**Small-molecule profile of serum from colorectal cancer patients (Homo sapiens) by GC-TOF mass spectrometry**

Serum from patients with colorectal cancer at stages I to IV was profiled by gas chromatography time-of-flight mass spectrometry, which detects small polar metabolites such as amino acids, sugars, organic acids and free fatty acids after chemical derivatization. The serum was collected alongside visceral and subcutaneous fat from the same patients as part of a project relating fat tissue and blood metabolism to tumour stage.

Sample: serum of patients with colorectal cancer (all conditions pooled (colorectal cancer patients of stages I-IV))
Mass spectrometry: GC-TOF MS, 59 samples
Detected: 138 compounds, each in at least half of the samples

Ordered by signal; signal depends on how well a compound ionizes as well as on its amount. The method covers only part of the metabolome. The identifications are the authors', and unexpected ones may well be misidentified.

Alanine; Glucose; Lactic acid; Urea; Stearic acid; Proline; Valine; Pyroglutamic acid; Leucine; Glutamine; p-Cresol; Tryptophan; Ornithine; Lysine; Isoleucine; Tyrosine; Glycine; Serine; Palmitic acid.
Uric acid; 2-Hydroxybutyric acid; 1,5-Anhydroglucitol; Glycerol; Threonine; 3-Hydroxybutyric acid; Phenylalanine; Histidine; Cholesterol; Cystine; Mannose; N-Methylalanine; Citric acid; Phosphate; Myristic acid; Creatinine; Glutamic acid; Taurine; myo-Inositol.
Oleic acid; 2-Ketoisocaproic acid; Ethanolamine; Aspartic acid; Elaidic acid; Palmitoleic acid; alpha-Tocopherol; trans-4-Hydroxyproline; Hypoxanthine; Methionine; Pelargonic acid; Threonic acid; Cysteine; Lauric acid; Asparagine; Heptadecanoic acid; Benzoic acid; Mannitol; Phenol.
Glyceric acid; Linolenic acid; Sorbitol; Aminomalonic acid; Linoleic acid; 2-Hydroxyvaleric acid; Lyxitol; Pseudouridine; Arachidonic acid; 2-Deoxytetronic acid; Erythritol; Maltose; Fructose; Fucose; Xylose; Pyruvic acid; Citrulline; Indole-3-acetic acid; 3-Aminoisobutyric acid.
Hexuronic acid; Caprylic acid; 2,3-Butanediol; Behenic acid; Glycolic acid; Indole-3-lactic acid; Methionine sulfoxide; Glucoheptulose; Hexitol; MG 18:1; Isoheptadecanoic acid; Ribose; Succinic acid; Isothreonic acid; Pipecolic acid; beta-Alanine; Inosine; Phenylethylamine; 5-Methoxytryptamine.
Glycerol 3-galactoside; Lactamide; Oxalic acid; Capric acid; Fumaric acid; Threitol; Cysteinylglycine; Malic acid; N-Acetylglutamic acid; Isocitric acid; Gamma-tocopherol; Xylitol; Galactonic acid; Glycerol 3-phosphate; Lactulose; 5-Hydroxynorvaline; MG 18:0; 1,6-Anhydro-D-galactose; 3,6-Anhydroglucose.
MG 16:0; 2-Oxoglutaric acid; Xylulose; Ribonic acid; Gluconic acid; Piperidone; 3,6-Anhydrogalactose; Xanthine; Aconitic acid; N-Acetylglycine; 3-(3-Hydroxyphenyl)propionic acid; Phenylacetic acid; 2-Piperidone; N-Acetylhexosamine; UDP-glucuronic acid; Uridine; 2,3-Dihydroxybutanoic acid; Sucrose; Melibiose.
2-Hydroxyglutaric acid; Uracil; Maltotriose; Adenosine; Tagatose.

The top of the list is what blood chemistry would predict: glucose, lactate, urea and free amino acids led by alanine, proline, valine and leucine. Free fatty acids such as stearic and palmitic acid rank high, but these are easily introduced during handling and derivatization, so their levels should be read with caution. Several diet- and microbe-derived compounds, including p-cresol, also appear.